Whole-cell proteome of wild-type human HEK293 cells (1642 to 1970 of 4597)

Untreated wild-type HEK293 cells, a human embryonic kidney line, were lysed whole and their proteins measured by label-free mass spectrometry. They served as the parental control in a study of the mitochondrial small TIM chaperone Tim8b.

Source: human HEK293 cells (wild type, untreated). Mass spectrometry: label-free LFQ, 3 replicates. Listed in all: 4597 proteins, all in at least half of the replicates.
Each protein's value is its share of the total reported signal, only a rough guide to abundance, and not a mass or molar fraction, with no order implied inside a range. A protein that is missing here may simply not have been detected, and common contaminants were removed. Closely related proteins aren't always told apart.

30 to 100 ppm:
- AAMP
- AARS2
- ABHD10
- ADI1
- AFDN
- AK4
- AKAP8L
- ANK3
- ANKLE2
- AP1G1
- AP2S1
- APEH
- APPL1
- ARHGEF2
- ARIH1
- ARL1
- ARMC6
- ARPC5
- ASB6
- ATAD3B
- ATP1B1
- ATP5MF
- ATP5MK
- ATP6V1H
- ATPAF1
- AURKB
- B2M
- BAG3
- BTAF1
- CAPN1
- CARS2
- CAT
- CC2D1A
- CCNB1
- CDC73
- CENPV
- CHD1
- CIRBP
- CKAP2
- CKS2
- CNOT8
- COIL
- COQ8A
- CORO7
- COTL1
- CPSF1
- CPVL
- CRK
- CRTAP
- CSNK1A1
- CSRP2
- CSTF2
- CTBP1
- CTH
- CTSB
- CUL4A
- CUTA
- CWF19L1
- CYB5B
- CZIB
- DCAF13
- DDI2
- DDX52
- DHPS
- DHX16
- DHX29
- DHX37
- DHX8
- DNAJA3
- DNAJC9
- DNPEP
- DNTTIP2
- DOHH
- DPY30
- DYNC1LI2
- DYNLL1
- EBP
- ECD
- EEF1A2
- EHD1
- EHD4
- EIF2B4
- EIF2B5
- EIF4A2
- ELP2
- ELP3
- EML4
- ENOPH1
- ENY2
- EPB41
- EPS15L1
- EXOSC3
- FAM162A
- FECH
- FKBP9
- FLAD1
- FLOT1
- FLOT2
- FMR1
- FTO
- GABARAPL2
- GBF1
- GCDH
- GCLC
- GCLM
- GGCT
- GIPC1
- GLMN
- GLUL
- GLYR1
- GMFB
- GNA11
- GOLGB1
- GORASP2
- GPKOW
- GSK3A
- GTF3C5
- GTPBP1
- H1-2
- HDAC1
- HDDC2
- HDHD5
- HERC2
- HGS
- HMBS
- HMOX2
- HNRNPH2
- HTATSF1
- IDH2
- IGF2BP2
- ILKAP
- INA
- INF2
- IRF2BP1
- ITPR3
- KIF2C
- KIF3A
- KRI1
- KYAT3
- LAMP2
- LANCL1
- LARP4B
- LARP7
- LGALS3
- LGALS3BP
- LLGL1
- LRRC41
- LSM7
- LSS
- LYPLA2
- MAK16
- MAP1S
- MAP2K3
- MBNL1
- MEPCE
- MIA3
- MIPEP
- MLEC
- MOB1A/MOB1B
- MPHOSPH10
- MPRIP
- MRPL11
- MRPL17
- MRPL19
- MRPL38
- MRPL44
- MRPL46
- MRPL53
- MRPS16
- MRPS2
- MRPS31
- MRPS34
- MRPS35
- MRPS9
- NCSTN
- NDUFA10
- NDUFA4
- NDUFAF4
- NDUFB10
- NDUFS5
- NELFB
- NEMF
- NHLRC2
- NIF3L1
- NIPSNAP2
- NOL10
- NOL11
- NOSIP
- NPLOC4
- NRAS
- NT5DC1
- NTMT1
- NUCB2
- NUCKS1
- NUP107
- NUP188
- NUP50
- NUP85
- NUP88
- OCIAD1
- PAF1
- PANK4
- PAPSS1
- PCID2
- PDCD10
- PDCD2L
- PDCL3
- PDS5B
- PDXK
- PEF1
- PELO
- PFN2
- PHF5A
- PHIP
- PHPT1
- PITHD1
- PITPNA
- PKN2
- PLAA
- PLEC
- PLRG1
- PLS1
- PNPO
- POLA1
- POLR1A
- POLR2H
- POLR3A
- POP1
- PPIE
- PPM1F
- PPP1R12A
- PPP1R8
- PPP6R3
- PQBP1
- PRC1
- PRIM1
- PRKAA1
- PRKRA
- PRMT3
- PRPS2
- PSMF1
- QKI
- QNG1
- RAB35
- RABGGTA
- RABL6
- RACGAP1
- RAD21
- RBBP9
- RBM17
- RBM22
- RBM26
- RBM34
- RBM42
- RDH11
- REEP5
- RHOT2
- RLIG1
- RPP30
- RPRD1B
- RRBP1
- RRP15
- RSU1
- RTCA
- SACM1L
- SAP18
- SCAF8
- SCAMP3
- SCARB2
- SCFD1
- SCO1
- SCRN1
- SEC16A
- SEC24A
- SEC61A1
- SH3GL1
- SH3GLB1
- SH3GLB2
- SHMT1
- SLC16A1
- SLC25A4
- SLFN11
- SMARCC2
- SNX27
- SNX5
- SPCS2
- STAM
- STAT1
- SUGP2
- SURF4
- TARS2
- TBC1D15
- TCEA1
- TFIP11
- THOC3
- THOC5
- TIMM23/TIMM23B
- TIMM8A
- TMA16
- TMED4
- TMED7
- TMEM33
- TNPO2
- TOMM22
- TRAPPC3
- TTC4
- TUBB4A
- TWF1
- UBA3
- UBE2C
- UBE3A
- UBLCP1
- UBQLN2
- UBR5
- UBXN1
- UGDH
- USP15
- USP24
- VIRMA
- VPS4B
- WDR44
- WDR5
- YES1
- YKT6
- YLPM1
- YME1L1
- YRDC
- ZNF598
- ZRANB2